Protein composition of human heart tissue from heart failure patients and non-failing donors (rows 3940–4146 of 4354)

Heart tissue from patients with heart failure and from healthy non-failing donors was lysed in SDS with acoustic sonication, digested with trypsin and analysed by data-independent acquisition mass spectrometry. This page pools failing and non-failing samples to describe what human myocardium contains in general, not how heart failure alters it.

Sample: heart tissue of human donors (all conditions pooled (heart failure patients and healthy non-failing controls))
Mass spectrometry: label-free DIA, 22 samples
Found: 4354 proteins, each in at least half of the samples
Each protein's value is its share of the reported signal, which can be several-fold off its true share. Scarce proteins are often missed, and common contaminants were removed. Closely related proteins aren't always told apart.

Mitochondrial import inner membrane translocase subunit Tim8 B (TIMM8B): 3.4 ppm; Probable cytosolic iron-sulfur protein assembly protein CIAO1 (CIAO1): 3.4 ppm; A-kinase anchor protein 7 isoform gamma (AKAP7): 3.4 ppm; Chitinase-3-like protein 1 (CHI3L1): 3.4 ppm; Disco-interacting protein 2 homolog A (DIP2A): 3.4 ppm; Centrosomal protein of 170 kDa (CEP170): 3.4 ppm; Tubulin-specific chaperone D (TBCD): 3.4 ppm; Signal recognition particle subunit SRP72 (SRP72): 3.4 ppm; Glucose-fructose oxidoreductase domain-containing protein 1 (GFOD1): 3.4 ppm; Coiled-coil domain-containing protein 6 (CCDC6): 3.4 ppm; Insulin-like growth factor 2 (IGF2): 3.4 ppm; Ribonucleoside-diphosphate reductase large subunit (RRM1): 3.4 ppm; Mitogen-activated protein kinase 9 (MAPK9): 3.4 ppm; Guanine nucleotide-binding protein subunit alpha-12 (GNA12): 3.4 ppm; Peptidoglycan recognition protein 1 (PGLYRP1): 3.4 ppm; Amyloid beta precursor like protein 2 (APLP2): 3.4 ppm; N-acetylgalactosamine kinase (GALK2): 3.4 ppm; Golgi-specific brefeldin A-resistance guanine nucleotide exchange factor 1 (GBF1): 3.4 ppm; Prenylcysteine oxidase 1-like (PCYOX1L): 3.4 ppm; Proline dehydrogenase 1, mitochondrial (PRODH): 3.4 ppm; U4/U6 small nuclear ribonucleoprotein Prp4 (PRPF4): 3.4 ppm; Serine protease HTRA1 (HTRA1): 3.4 ppm; Peroxisomal membrane protein 11B (PEX11B): 3.4 ppm; Transmembrane protein 231 (TMEM231): 3.3 ppm; Ornithine aminotransferase, mitochondrial (OAT): 3.3 ppm; Rho family-interacting cell polarization regulator 1 (RIPOR1): 3.3 ppm; Epidermal growth factor receptor substrate 15-like 1 (EPS15L1): 3.3 ppm; Interferon regulatory factor 6 (IRF6): 3.3 ppm; Protein phosphatase 1 regulatory subunit 3A (PPP1R3A): 3.3 ppm.
Triple functional domain protein (TRIO): 3.3 ppm; Carboxypeptidase M (CPM): 3.3 ppm; Sigma non-opioid intracellular receptor 1 (SIGMAR1): 3.3 ppm; Renin receptor (ATP6AP2): 3.3 ppm; Signal peptidase complex catalytic subunit SEC11C (SEC11C): 3.3 ppm; Protein XRP2 (RP2): 3.3 ppm; Hemicentin-2 (HMCN2): 3.3 ppm; Autophagy protein 5 (ATG5): 3.3 ppm; NudC domain-containing protein 3 (NUDCD3): 3.3 ppm; Protein Hook homolog 3 (HOOK3): 3.3 ppm; Ribosome quality control complex subunit NEMF (NEMF): 3.3 ppm; Brain acid soluble protein 1 (BASP1): 3.3 ppm; RING finger and CHY zinc finger domain-containing protein 1 (RCHY1): 3.3 ppm; DIS3-like exonuclease 2 (DIS3L2): 3.3 ppm; Alpha-2-antiplasmin (SERPINF2): 3.3 ppm; Melanotransferrin (MELTF): 3.3 ppm; CCN family member 2 (CCN2): 3.2 ppm; Integrin alpha-M (ITGAM): 3.2 ppm; Phospholipid-transporting ATPase IA (ATP8A1): 3.2 ppm; Ubiquilin-2 (UBQLN2): 3.2 ppm; Nuclear pore complex protein Nup88 (NUP88): 3.2 ppm; Excitatory amino acid transporter 1 (SLC1A3): 3.2 ppm; Vacuolar protein sorting-associated protein 16 homolog (VPS16): 3.2 ppm; Sterol-4-alpha-carboxylate 3-dehydrogenase, decarboxylating (NSDHL): 3.2 ppm; IQ motif and SEC7 domain-containing protein 1 (IQSEC1): 3.2 ppm; Adenosine 3'-phospho 5'-phosphosulfate transporter 1 (SLC35B2): 3.2 ppm; Mitochondrial thiamine pyrophosphate carrier (SLC25A19): 3.2 ppm; Ena/VASP-like protein (EVL): 3.2 ppm; Tyrosine-protein phosphatase non-receptor type 23 (PTPN23): 3.2 ppm.
Elongator complex protein 1 (ELP1): 3.2 ppm; Switch-associated protein 70 (SWAP70): 3.2 ppm; Protein transport protein Sec16A (SEC16A): 3.2 ppm; Rapamycin-insensitive companion of mTOR (RICTOR): 3.2 ppm; SLAIN motif-containing protein 2 (SLAIN2): 3.2 ppm; TNF receptor-associated factor 6 (TRAF6): 3.2 ppm; Septin-5 (SEPTIN5): 3.2 ppm; DDB1- and CUL4-associated factor 11 (DCAF11): 3.2 ppm; GATOR2 complex protein MIOS (MIOS): 3.2 ppm; Epidermal growth factor receptor kinase substrate 8 (EPS8): 3.2 ppm; Abscission/NoCut checkpoint regulator (ZFYVE19): 3.2 ppm; Dyslexia-associated protein KIAA0319-like protein (KIAA0319L): 3.2 ppm; BAG family molecular chaperone regulator 5 (BAG5): 3.2 ppm; E3 ubiquitin-protein ligase LRSAM1 (LRSAM1): 3.2 ppm; Disintegrin and metalloproteinase domain-containing protein 9 (ADAM9): 3.2 ppm; ATP-dependent RNA helicase DHX29 (DHX29): 3.2 ppm; THUMP domain-containing protein 1 (THUMPD1): 3.2 ppm; Coronin-7 (CORO7): 3.2 ppm; Serine racemase (SRR): 3.2 ppm; N-alpha-acetyltransferase 25, NatB auxiliary subunit (NAA25): 3.2 ppm; DBIRD complex subunit ZNF326 (ZNF326): 3.2 ppm; ARF GTPase-activating protein GIT1 (GIT1): 3.2 ppm; pre-rRNA 2'-O-ribose RNA methyltransferase FTSJ3 (FTSJ3): 3.2 ppm; Regulator of microtubule dynamics protein 2 (RMDN2): 3.2 ppm; Cytoplasmic 60S subunit biogenesis factor ZNF622 (ZNF622): 3.1 ppm; Transcription elongation factor SPT4 (SUPT4H1): 3.1 ppm; Glutamyl-tRNA(Gln) amidotransferase subunit A, mitochondrial (QRSL1): 3.1 ppm; Phosphoinositide 3-kinase regulatory subunit 4 (PIK3R4): 3.1 ppm; Voltage-dependent L-type calcium channel subunit beta-2 (CACNB2): 3.1 ppm.
SET domain-containing protein 9 (SETD9): 3.1 ppm; Mitochondrial adenyl nucleotide antiporter SLC25A23 (SLC25A23): 3.1 ppm; KN motif and ankyrin repeat domain-containing protein 3 (KANK3): 3.1 ppm; E3 ubiquitin-protein ligase UBR1 (UBR1): 3.1 ppm; Ubiquitin-conjugating enzyme E2 G1 (UBE2G1): 3.1 ppm; F-box only protein 7 (FBXO7): 3.1 ppm; Serine/arginine repetitive matrix protein 1 (SRRM1): 3.1 ppm; Endosialin (CD248): 3.1 ppm; Macrophage-capping protein (CAPG): 3.1 ppm; E3 ubiquitin-protein ligase RNF31 (RNF31): 3.1 ppm; Ficolin-3 (FCN3): 3 ppm; H/ACA ribonucleoprotein complex subunit 1 (GAR1): 3 ppm; Histone acetyltransferase type B catalytic subunit (HAT1): 3 ppm; Tripartite motif-containing protein 72 (TRIM72): 3 ppm; Phosphatidylglycerophosphatase and protein-tyrosine phosphatase 1 (PTPMT1): 3 ppm; Peptidyl-prolyl cis-trans isomerase FKBP14 (FKBP14): 3 ppm; DCN1-like protein 2 (DCUN1D2): 3 ppm; GPN-loop GTPase 1 (GPN1): 3 ppm; Cyclin-Y (CCNY): 3 ppm; Copine-2 (CPNE2): 3 ppm; Ras-related protein Rab-3A (RAB3A): 3 ppm; F-box only protein 6 (FBXO6): 3 ppm; Microtubule-associated protein 1S (MAP1S): 3 ppm; Inactive serine protease PAMR1 (PAMR1): 3 ppm; Cytochrome P450 2J2 (CYP2J2): 2.9 ppm; Mitogen-activated protein kinase 12 (MAPK12): 2.9 ppm; Molybdopterin synthase catalytic subunit (MOCS2): 2.9 ppm; Immunoglobulin heavy variable 3-15 (IGHV3-15): 2.9 ppm; Lymphocyte-specific protein 1 (LSP1): 2.9 ppm.
Rho-related GTP-binding protein RhoD (RHOD): 2.9 ppm; Kinesin-like protein KIF1B (KIF1B): 2.9 ppm; Vacuolar protein sorting-associated protein 37A (VPS37A): 2.9 ppm; Peripheral plasma membrane protein CASK (CASK): 2.9 ppm; Mesoderm-specific transcript homolog protein (MEST): 2.9 ppm; Cleavage and polyadenylation specificity factor subunit 3 (CPSF3): 2.9 ppm; Junctional cadherin 5-associated protein (JCAD): 2.9 ppm; Tyrosine 3-monooxygenase (TH): 2.9 ppm; Butyrophilin-like protein 9 (BTNL9): 2.9 ppm; Constitutive coactivator of peroxisome proliferator-activated receptor gamma (FAM120B): 2.9 ppm; DnaJ homolog subfamily B member 12 (DNAJB12): 2.9 ppm; Syndetin (VPS50): 2.9 ppm; Glycerol-3-phosphate acyltransferase 1, mitochondrial (GPAM): 2.9 ppm; Epiplakin (EPPK1): 2.9 ppm; Pleiotrophin (PTN): 2.9 ppm; UDP-N-acetylhexosamine pyrophosphorylase (UAP1): 2.8 ppm; Protein YIF1A (YIF1A): 2.8 ppm; Kinesin-like protein KIF13A (KIF13A): 2.8 ppm; Myocyte-specific enhancer factor 2A (MEF2A): 2.8 ppm; 5-aminolevulinate synthase, non-specific, mitochondrial (ALAS1): 2.8 ppm; Receptor-type tyrosine-protein phosphatase C (PTPRC): 2.8 ppm; UPF0696 protein C11orf68 (C11orf68): 2.8 ppm; E3 ubiquitin-protein ligase TRIM21 (TRIM21): 2.8 ppm; E3 ubiquitin-protein ligase KCMF1 (KCMF1): 2.8 ppm; COMM domain-containing protein 8 (COMMD8): 2.8 ppm; dCTP pyrophosphatase 1 (DCTPP1): 2.8 ppm; Luc7-like protein 3 (LUC7L3): 2.8 ppm; Angiotensin-converting enzyme 2 (ACE2): 2.8 ppm; Deoxyribonuclease gamma (DNASE1L3): 2.8 ppm.
Kinesin light chain 2 (KLC2): 2.8 ppm; General transcription factor 3C polypeptide 5 (GTF3C5): 2.8 ppm; Histone chaperone ASF1A (ASF1A): 2.8 ppm; Zinc transporter SLC39A7 (SLC39A7): 2.8 ppm; Junctophilin-1 (JPH1): 2.8 ppm; Protein phosphatase 1G (PPM1G): 2.8 ppm; SPATS2-like protein (SPATS2L): 2.8 ppm; COMM domain-containing protein 3 (COMMD3): 2.8 ppm; Receptor-type tyrosine-protein phosphatase kappa (PTPRK): 2.8 ppm; Peptidyl-tRNA hydrolase (PTRH1): 2.8 ppm; F-box/LRR-repeat protein 8 (FBXL8): 2.8 ppm; BCL2/adenovirus E1B 19 kDa protein-interacting protein 3 (BNIP3): 2.8 ppm; H(+)/Cl(-) exchange transporter 6 (CLCN6): 2.8 ppm; Plexin domain-containing protein 1 (PLXDC1): 2.8 ppm; Protein scribble homolog (SCRIB): 2.8 ppm; 12S rRNA N(4)-cytidine methyltransferase METTL15 (METTL15): 2.7 ppm; Zinc finger CCCH domain-containing protein 15 (ZC3H15): 2.7 ppm; TRAF-type zinc finger domain-containing protein 1 (TRAFD1): 2.7 ppm; Ras-related protein Rab-7L1 (RAB29): 2.7 ppm; Guanine nucleotide-binding protein-like 1 (GNL1): 2.7 ppm; Intermembrane lipid transfer protein VPS13D (VPS13D): 2.7 ppm; Pyridine nucleotide-disulfide oxidoreductase domain-containing protein 2 (PYROXD2): 2.7 ppm; Gamma-tubulin complex component 2 (TUBGCP2): 2.7 ppm; Heterogeneous nuclear ribonucleoprotein L-like (HNRNPLL): 2.7 ppm; Heme oxygenase 1 (HMOX1): 2.7 ppm; Exosome complex component RRP42 (EXOSC7): 2.7 ppm; Papilin (PAPLN): 2.7 ppm; Tether containing UBX domain for GLUT4 (ASPSCR1): 2.7 ppm; Coiled-coil and C2 domain-containing protein 1A (CC2D1A): 2.7 ppm.
Cytosolic iron-sulfur assembly component 2A (CIAO2A): 2.7 ppm; Integrin beta-3 (ITGB3): 2.7 ppm; Pleckstrin homology-like domain family B member 2 (PHLDB2): 2.7 ppm; Properdin (CFP): 2.7 ppm; Protein spire homolog 1 (SPIRE1): 2.7 ppm; Golgin subfamily A member 3 (GOLGA3): 2.6 ppm; Calcium-transporting ATPase type 2C member 1 (ATP2C1): 2.6 ppm; Cell division cycle and apoptosis regulator protein 1 (CCAR1): 2.6 ppm; Disheveled-associated activator of morphogenesis 1 (DAAM1): 2.6 ppm; Cullin-4B (CUL4B): 2.6 ppm; Steroid receptor RNA activator 1 (SRA1): 2.6 ppm; Galectin-related protein (LGALSL): 2.6 ppm; Bactericidal permeability-increasing protein (BPI): 2.6 ppm; Metallothionein-2 (MT2A): 2.6 ppm; Oxysterol-binding protein-related protein 9 (OSBPL9): 2.6 ppm; Syntaxin-16 (STX16): 2.6 ppm; Vitamin K-dependent gamma-carboxylase (GGCX): 2.6 ppm; Protein Wnt-9b (WNT9B): 2.6 ppm; Coagulation factor XIII B chain (F13B): 2.6 ppm; Calcium-dependent secretion activator 1 (CADPS): 2.6 ppm; TBC1 domain family member 7 (TBC1D7): 2.6 ppm; Guanine nucleotide-binding protein G(q) subunit alpha (GNAQ): 2.6 ppm; Phosphatidylinositol 3,4,5-trisphosphate 3-phosphatase and dual-specificity protein phosphatase PTEN (PTEN): 2.6 ppm; WD repeat-containing protein 48 (WDR48): 2.6 ppm; Kelch-like protein 3 (KLHL3): 2.6 ppm; Calcium-binding and coiled-coil domain-containing protein 2 (CALCOCO2): 2.6 ppm; 3-phosphoinositide-dependent protein kinase 1 (PDPK1): 2.6 ppm; DNA-directed RNA polymerase II subunit RPB7 (POLR2G): 2.6 ppm; Dual E2 ubiquitin-conjugating enzyme/E3 ubiquitin-protein ligase BIRC6 (BIRC6): 2.5 ppm.
Transcription elongation factor A protein 1 (TCEA1): 2.5 ppm; Serine/threonine-protein kinase PRP4 homolog (PRP4K): 2.5 ppm; Alcohol dehydrogenase 1C (ADH1C): 2.5 ppm; SID1 transmembrane family member 2 (SIDT2): 2.5 ppm.